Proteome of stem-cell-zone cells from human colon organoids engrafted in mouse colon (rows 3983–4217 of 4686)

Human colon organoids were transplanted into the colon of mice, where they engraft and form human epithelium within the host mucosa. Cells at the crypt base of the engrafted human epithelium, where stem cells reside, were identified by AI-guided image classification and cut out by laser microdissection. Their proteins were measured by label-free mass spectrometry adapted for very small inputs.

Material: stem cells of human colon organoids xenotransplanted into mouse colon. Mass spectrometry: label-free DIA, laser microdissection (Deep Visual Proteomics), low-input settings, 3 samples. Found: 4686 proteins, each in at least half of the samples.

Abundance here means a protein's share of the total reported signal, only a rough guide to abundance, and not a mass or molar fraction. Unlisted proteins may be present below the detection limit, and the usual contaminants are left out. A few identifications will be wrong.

| symbol | protein | abundance (ppm) | detected in |
| --- | --- | --- | --- |
| HMGN5 | High mobility group nucleosome-binding domain-containing protein 5 | 27 | 2/3 |
| PTPRF | Receptor-type tyrosine-protein phosphatase F | 26 | 3/3 |
| ATL1 | Atlastin-1 | 26 | 3/3 |
| IL36G | Interleukin-36 gamma | 26 | 2/3 |
| KIF1C | Kinesin-like protein KIF1C | 26 | 3/3 |
| TMEM168 | Transmembrane protein 168 | 26 | 3/3 |
| ATP6V1D | V-type proton ATPase subunit D | 26 | 2/3 |
| ERAL1 | GTPase Era, mitochondrial | 26 | 3/3 |
| CWF19L1 | CWF19-like protein 1 | 26 | 2/3 |
| PI4K2A | Phosphatidylinositol 4-kinase type 2-alpha | 26 | 3/3 |
| REPS2 | RalBP1-associated Eps domain-containing protein 2 | 26 | 2/3 |
| DOCK6 | Dedicator of cytokinesis protein 6 | 26 | 3/3 |
| NRAS | GTPase NRas | 26 | 2/3 |
| YIPF4 | Protein YIPF4 | 26 | 2/3 |
| UBE4B | Ubiquitin conjugation factor E4 B | 26 | 2/3 |
| SCAF11 | Protein SCAF11 | 26 | 2/3 |
| SRP19 | Signal recognition particle 19 kDa protein | 26 | 2/3 |
| GALNT8 | Probable polypeptide N-acetylgalactosaminyltransferase 8 | 26 | 3/3 |
| MROH1 | Maestro heat-like repeat-containing protein family member 1 | 26 | 3/3 |
| POLD2 | DNA polymerase delta subunit 2 | 26 | 2/3 |
| PPP1R11 | E3 ubiquitin-protein ligase PPP1R11 | 26 | 2/3 |
| SUGP1 | SURP and G-patch domain-containing protein 1 | 26 | 2/3 |
| COMMD4 | COMM domain-containing protein 4 | 26 | 3/3 |
| SDHAF4 | Succinate dehydrogenase assembly factor 4, mitochondrial | 26 | 3/3 |
| ANAPC2 | Anaphase-promoting complex subunit 2 | 26 | 2/3 |
| CHORDC1 | Cysteine and histidine-rich domain-containing protein 1 | 26 | 2/3 |
| SELENOO | Protein adenylyltransferase SelO, mitochondrial | 26 | 3/3 |
| RAB33B | Ras-related protein Rab-33B | 26 | 2/3 |
| TUBB3 | Tubulin beta-3 chain | 26 | 2/3 |
| TCF25 | Ribosome quality control complex subunit TCF25 | 26 | 3/3 |
| BID | BH3-interacting domain death agonist | 26 | 3/3 |
| UBQLN4 | Ubiquilin-4 | 26 | 2/3 |
| RBM42 | RNA-binding protein 42 | 26 | 3/3 |
| YTHDC2 | 3'-5' RNA helicase YTHDC2 | 26 | 3/3 |
| TIMMDC1 | Complex I assembly factor TIMMDC1, mitochondrial | 26 | 3/3 |
| BCL2L13 | Bcl-2-like protein 13 | 26 | 2/3 |
| ECE1 | Endothelin-converting enzyme 1 | 26 | 3/3 |
| LGALS9C | Galectin-9C | 26 | 2/3 |
| INPP1 | Inositol polyphosphate 1-phosphatase | 26 | 3/3 |
| EML3 | Echinoderm microtubule-associated protein-like 3 | 26 | 3/3 |
| NSUN4 | 5-cytosine rRNA methyltransferase NSUN4 | 26 | 2/3 |
| ATRIP | ATR-interacting protein | 26 | 2/3 |
| BAK1 | Bcl-2 homologous antagonist/killer | 26 | 2/3 |
| IFT27 | Intraflagellar transport protein 27 homolog | 25 | 3/3 |
| LRWD1 | Leucine-rich repeat and WD repeat-containing protein 1 | 25 | 2/3 |
| SPAG1 | Sperm-associated antigen 1 | 25 | 2/3 |
| MT-ND4 | NADH-ubiquinone oxidoreductase chain 4 | 25 | 3/3 |
| ANKS1A | Ankyrin repeat and SAM domain-containing protein 1A | 25 | 2/3 |
| SAAL1 | Protein SAAL1 | 25 | 2/3 |
| GLIPR2 | Golgi-associated plant pathogenesis-related protein 1 | 25 | 3/3 |
| SEH1L | Nucleoporin SEH1 | 25 | 3/3 |
| TGS1 | Trimethylguanosine synthase | 25 | 3/3 |
| NOL3 | Nucleolar protein 3 | 25 | 3/3 |
| TACC3 | Transforming acidic coiled-coil-containing protein 3 | 25 | 2/3 |
| FHIP2A | FHF complex subunit HOOK interacting protein 2A | 25 | 2/3 |
| AKR1C2 | Aldo-keto reductase family 1 member C2 | 25 | 2/3 |
| TIMM17B | Mitochondrial import inner membrane translocase subunit Tim17-B | 25 | 2/3 |
| PRB1 | Basic salivary proline-rich protein 1 | 25 | 3/3 |
| ARHGAP32 | Rho GTPase-activating protein 32 | 25 | 2/3 |
| RBBP5 | Retinoblastoma-binding protein 5 | 25 | 3/3 |
| FILIP1L | Filamin A-interacting protein 1-like | 25 | 2/3 |
| PLCG1 | 1-phosphatidylinositol 4,5-bisphosphate phosphodiesterase gamma-1 | 25 | 2/3 |
| ELMO1 | Engulfment and cell motility protein 1 | 25 | 3/3 |
| PLCD3 | 1-phosphatidylinositol 4,5-bisphosphate phosphodiesterase delta-3 | 25 | 3/3 |
| IRF2BPL | Probable E3 ubiquitin-protein ligase IRF2BPL | 25 | 2/3 |
| HS2ST1 | Heparan sulfate 2-O-sulfotransferase 1 | 25 | 3/3 |
| RBM15B | Putative RNA-binding protein 15B | 25 | 2/3 |
| GSKIP | GSK3B-interacting protein | 25 | 3/3 |
| ACOT8 | Acyl-coenzyme A thioesterase 8 | 25 | 3/3 |
| ADAMTS17 | A disintegrin and metalloproteinase with thrombospondin motifs 17 | 25 | 2/3 |
| NKPD1 | NTPase KAP family P-loop domain-containing protein 1 | 25 | 2/3 |
| ARSD | Arylsulfatase D | 25 | 2/3 |
| TCEA3 | Transcription elongation factor A protein 3 | 25 | 3/3 |
| UCKL1 | Uridine-cytidine kinase-like 1 | 25 | 3/3 |
| NFATC2IP | NFATC2-interacting protein | 25 | 3/3 |
| SDAD1 | Protein SDA1 homolog | 25 | 2/3 |
| DEPTOR | DEP domain-containing mTOR-interacting protein | 25 | 3/3 |
| KIFBP | KIF-binding protein | 25 | 2/3 |
| ENOPH1 | Enolase-phosphatase E1 | 25 | 2/3 |
| MARVELD2 | MARVEL domain-containing protein 2 | 25 | 2/3 |
| PDZD8 | PDZ domain-containing protein 8 | 25 | 3/3 |
| PLK1 | Serine/threonine-protein kinase PLK1 | 25 | 2/3 |
| FAM210A | Protein FAM210A | 24 | 2/3 |
| VAMP2 | Vesicle-associated membrane protein 2 | 24 | 3/3 |
| INTS13 | Integrator complex subunit 13 | 24 | 2/3 |
| PI4KB | Phosphatidylinositol 4-kinase beta | 24 | 2/3 |
| FMNL2 | Formin-like protein 2 | 24 | 2/3 |
| RFLNA | Refilin-A | 24 | 3/3 |
| DIS3L2 | DIS3-like exonuclease 2 | 24 | 2/3 |
| PPM1B | Protein phosphatase 1B | 24 | 2/3 |
| MVK | Mevalonate kinase | 24 | 3/3 |
| LRATD1 | Protein LRATD1 | 24 | 2/3 |
| SELENOI | Ethanolaminephosphotransferase 1 | 24 | 2/3 |
| METTL13 | eEF1A lysine and N-terminal methyltransferase | 24 | 3/3 |
| PCIF1 | mRNA (2'-O-methyladenosine-N(6)-)-methyltransferase | 24 | 2/3 |
| NPC1 | NPC intracellular cholesterol transporter 1 | 24 | 3/3 |
| RIF1 | Telomere-associated protein RIF1 | 24 | 2/3 |
| TAF5 | Transcription initiation factor TFIID subunit 5 | 24 | 3/3 |
| AK6 | Adenylate kinase isoenzyme 6 | 24 | 2/3 |
| CAMK1D | Calcium/calmodulin-dependent protein kinase type 1D | 24 | 2/3 |
| TRMT1L | tRNA (guanine(27)-N(2))-dimethyltransferase | 24 | 2/3 |
| DNAJC30 | DnaJ homolog subfamily C member 30, mitochondrial | 24 | 3/3 |
| NCAPH | Condensin complex subunit 2 | 24 | 2/3 |
| SDC4 | Syndecan-4 | 24 | 3/3 |
| CNOT11 | CCR4-NOT transcription complex subunit 11 | 24 | 3/3 |
| YIF1A | Protein YIF1A | 24 | 3/3 |
| PELO | Protein pelota homolog | 24 | 3/3 |
| OSBPL9 | Oxysterol-binding protein-related protein 9 | 23 | 3/3 |
| EP400 | E1A-binding protein p400 | 23 | 2/3 |
| EPB41L5 | Band 4.1-like protein 5 | 23 | 3/3 |
| TRPT1 | tRNA 2'-phosphotransferase 1 | 23 | 2/3 |
| PPP4R1 | Serine/threonine-protein phosphatase 4 regulatory subunit 1 | 23 | 3/3 |
| UNC119B | Protein unc-119 homolog B | 23 | 3/3 |
| MMTAG2 | Multiple myeloma tumor-associated protein 2 | 23 | 2/3 |
| NOP9 | Nucleolar protein 9 | 23 | 2/3 |
| PCK1 | Phosphoenolpyruvate carboxykinase, cytosolic [GTP] | 23 | 2/3 |
| RSL24D1 | Probable ribosome biogenesis protein RLP24 | 23 | 2/3 |
| DTX4 | E3 ubiquitin-protein ligase DTX4 | 23 | 2/3 |
| LRRC57 | Leucine-rich repeat-containing protein 57 | 23 | 3/3 |
| RCOR1 | REST corepressor 1 | 23 | 2/3 |
| RFC1 | Replication factor C subunit 1 | 23 | 2/3 |
| APPL2 | DCC-interacting protein 13-beta | 23 | 2/3 |
| DCP1A | mRNA-decapping enzyme 1A | 23 | 2/3 |
| FGD2 | FYVE, RhoGEF and PH domain-containing protein 2 | 23 | 2/3 |
| EIF4EBP1 | Eukaryotic translation initiation factor 4E-binding protein 1 | 23 | 2/3 |
| FAM83E | Protein FAM83E | 23 | 3/3 |
| PQBP1 | Polyglutamine-binding protein 1 | 23 | 2/3 |
| NDC1 | Nucleoporin NDC1 | 23 | 2/3 |
| XPNPEP3 | Xaa-Pro aminopeptidase 3 | 23 | 3/3 |
| FAM20B | Glycosaminoglycan xylosylkinase | 23 | 2/3 |
| TAX1BP1 | Tax1-binding protein 1 | 23 | 2/3 |
| DLGAP4 | Disks large-associated protein 4 | 23 | 2/3 |
| MEF2D | Myocyte-specific enhancer factor 2D | 23 | 2/3 |
| CCNK | Cyclin-K | 23 | 2/3 |
| MRGBP | MRG/MORF4L-binding protein | 23 | 2/3 |
| GGA2 | ADP-ribosylation factor-binding protein GGA2 | 23 | 2/3 |
| STAT2 | Signal transducer and activator of transcription 2 | 23 | 2/3 |
| INSR | Insulin receptor | 23 | 2/3 |
| ZNF703 | Zinc finger protein 703 | 23 | 2/3 |
| BET1L | BET1-like protein | 23 | 2/3 |
| KIFC1 | Kinesin-like protein KIFC1 | 23 | 3/3 |
| AURKA | Aurora kinase A | 23 | 2/3 |
| CHST5 | Carbohydrate sulfotransferase 5 | 23 | 2/3 |
| BSCL2 | Seipin | 23 | 2/3 |
| SPG7 | Mitochondrial inner membrane m-AAA protease component paraplegin | 23 | 2/3 |
| TMEM177 | Transmembrane protein 177 | 23 | 2/3 |
| TTC27 | Tetratricopeptide repeat protein 27 | 23 | 3/3 |
| PDSS1 | All trans-polyprenyl-diphosphate synthase PDSS1 | 23 | 2/3 |
| CDC16 | Cell division cycle protein 16 homolog | 23 | 2/3 |
| ANKMY2 | Ankyrin repeat and MYND domain-containing protein 2 | 23 | 3/3 |
| DNAH9 | Dynein axonemal heavy chain 9 | 23 | 2/3 |
| ORM1 | Alpha-1-acid glycoprotein 1 | 23 | 2/3 |
| URI1 | Unconventional prefoldin RPB5 interactor 1 | 23 | 2/3 |
| INPP4B | Inositol polyphosphate 4-phosphatase type II | 23 | 2/3 |
| FAM177A1 | Protein FAM177A1 | 23 | 3/3 |
| MTMR12 | Myotubularin-related protein 12 | 23 | 3/3 |
| CHMP7 | Charged multivesicular body protein 7 | 22 | 2/3 |
| PLEKHG3 | Pleckstrin homology domain-containing family G member 3 | 22 | 3/3 |
| NCAPG | Condensin complex subunit 3 | 22 | 3/3 |
| CWC22 | Pre-mRNA-splicing factor CWC22 homolog | 22 | 2/3 |
| FYTTD1 | UAP56-interacting factor | 22 | 3/3 |
| KIF11 | Kinesin-like protein KIF11 | 22 | 2/3 |
| TBC1D22A | TBC1 domain family member 22A | 22 | 2/3 |
| ARHGAP35 | Rho GTPase-activating protein 35 | 22 | 2/3 |
| PIEZO1 | Piezo-type mechanosensitive ion channel component 1 | 22 | 3/3 |
| GLT8D1 | Glycosyltransferase 8 domain-containing protein 1 | 22 | 2/3 |
| ODR4 | Protein odr-4 homolog | 22 | 2/3 |
| NOP10 | H/ACA ribonucleoprotein complex subunit 3 | 22 | 3/3 |
| COA4 | Cytochrome c oxidase assembly factor 4 homolog, mitochondrial | 22 | 3/3 |
| FMN1 | Formin-1 | 22 | 2/3 |
| ARHGEF37 | Rho guanine nucleotide exchange factor 37 | 22 | 3/3 |
| GPR107 | Protein GPR107 | 22 | 2/3 |
| VPS8 | Vacuolar protein sorting-associated protein 8 homolog | 22 | 3/3 |
| SPNS1 | Protein spinster homolog 1 | 22 | 3/3 |
| MRM1 | rRNA methyltransferase 1, mitochondrial | 22 | 3/3 |
| ARL3 | ADP-ribosylation factor-like protein 3 | 22 | 2/3 |
| RHOT1 | Mitochondrial Rho GTPase 1 | 22 | 2/3 |
| SIDT2 | SID1 transmembrane family member 2 | 22 | 3/3 |
| SYNRG | Synergin gamma | 22 | 2/3 |
| ACP2 | Lysosomal acid phosphatase | 22 | 3/3 |
| PIR | Pirin | 22 | 2/3 |
| UNG | Uracil-DNA glycosylase | 22 | 2/3 |
| NOA1 | Nitric oxide-associated protein 1 | 22 | 2/3 |
| MEAK7 | MTOR-associated protein MEAK7 | 22 | 3/3 |
| AP4M1 | AP-4 complex subunit mu-1 | 22 | 2/3 |
| RXRB | Retinoic acid receptor RXR-beta | 22 | 2/3 |
| LOXL1 | Lysyl oxidase homolog 1 | 22 | 2/3 |
| POP1 | Ribonucleases P/MRP protein subunit POP1 | 22 | 3/3 |
| NR2F6 | Nuclear receptor subfamily 2 group F member 6 | 22 | 2/3 |
| GATD1 | Glutamine amidotransferase-like class 1 domain-containing protein 1 | 22 | 3/3 |
| DOHH | Deoxyhypusine hydroxylase | 22 | 2/3 |
| GPT | Alanine aminotransferase 1 | 22 | 2/3 |
| TEX10 | Testis-expressed protein 10 | 22 | 2/3 |
| HBS1L | HBS1-like protein | 22 | 2/3 |
| PUM2 | Pumilio homolog 2 | 22 | 2/3 |
| ANKRD17 | Ankyrin repeat domain-containing protein 17 | 22 | 2/3 |
| YTHDF2 | YTH domain-containing family protein 2 | 22 | 3/3 |
| WAS | Actin nucleation-promoting factor WAS | 22 | 2/3 |
| MTRES1 | Mitochondrial transcription rescue factor 1 | 22 | 2/3 |
| NGEF | Ephexin-1 | 22 | 2/3 |
| ATP2C2 | Calcium-transporting ATPase type 2C member 2 | 22 | 2/3 |
| CNTLN | Centlein | 22 | 2/3 |
| EHBP1 | EH domain-binding protein 1 | 21 | 2/3 |
| COX16 | Cytochrome c oxidase assembly protein COX16 homolog, mitochondrial | 21 | 3/3 |
| RCL1 | RNA 3'-terminal phosphate cyclase-like protein | 21 | 3/3 |
| UEVLD | Ubiquitin-conjugating enzyme E2 variant 3 | 21 | 3/3 |
| METTL3 | N(6)-adenosine-methyltransferase catalytic subunit METTL3 | 21 | 2/3 |
| PRUNE2 | Protein prune homolog 2 | 21 | 2/3 |
| PTPMT1 | Phosphatidylglycerophosphatase and protein-tyrosine phosphatase 1 | 21 | 3/3 |
| CDC20 | Cell division cycle protein 20 homolog | 21 | 3/3 |
| DNAJA4 | DnaJ homolog subfamily A member 4 | 21 | 2/3 |
| VPS39 | Vam6/Vps39-like protein | 21 | 2/3 |
| RIOX2 | Ribosomal oxygenase 2 | 21 | 2/3 |
| ITFG1 | T-cell immunomodulatory protein | 21 | 3/3 |
| RACGAP1 | Rac GTPase-activating protein 1 | 21 | 2/3 |
| STX6 | Syntaxin-6 | 21 | 3/3 |
| WDR81 | WD repeat-containing protein 81 | 21 | 2/3 |
| COPS7B | COP9 signalosome complex subunit 7b | 21 | 3/3 |
| SLC33A1 | Acetyl-coenzyme A transporter 1 | 21 | 2/3 |
| MRPS14 | Small ribosomal subunit protein uS14m | 21 | 3/3 |
| WIPF2 | WAS/WASL-interacting protein family member 2 | 21 | 2/3 |
| TUFT1 | Tuftelin | 21 | 2/3 |
| RRP8 | Ribosomal RNA-processing protein 8 | 21 | 2/3 |
| ATRX | Transcriptional regulator ATRX | 21 | 3/3 |
| AMDHD2 | N-acetylglucosamine-6-phosphate deacetylase | 21 | 2/3 |
| RRAGC | Ras-related GTP-binding protein C | 21 | 3/3 |
| ALOX5 | Polyunsaturated fatty acid 5-lipoxygenase | 21 | 2/3 |
| SEL1L3 | Protein sel-1 homolog 3 | 21 | 2/3 |
| RANBP10 | Ran-binding protein 10 | 21 | 2/3 |
| ZFP91 | E3 ubiquitin-protein ligase ZFP91 | 21 | 2/3 |
| CYP3A5 | Cytochrome P450 3A5 | 21 | 3/3 |
| ATPAF1 | ATP synthase mitochondrial F1 complex assembly factor 1 | 21 | 2/3 |
| USP19 | Ubiquitin carboxyl-terminal hydrolase 19 | 21 | 2/3 |
| SRGAP2 | SLIT-ROBO Rho GTPase-activating protein 2 | 21 | 2/3 |
| PMF1 | Polyamine-modulated factor 1 | 21 | 2/3 |